**Schizosaccharomyces pombe SPCC1840.07c (Uncharacterized protein C1840.07c)**

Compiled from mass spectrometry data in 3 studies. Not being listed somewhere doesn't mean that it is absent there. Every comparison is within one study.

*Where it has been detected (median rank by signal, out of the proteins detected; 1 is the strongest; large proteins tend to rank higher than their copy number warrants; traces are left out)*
* cultured cells	#1600 of 3000 (2 studies, 1400 to 1800)

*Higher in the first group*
* Schizosaccharomyces pombe whole-cell lysates; phosphate-free medium for 12 h vs before starvation: 1.4-fold
* Schizosaccharomyces pombe whole-cell lysates; phosphate-free medium for 24 h vs before starvation: 1.6-fold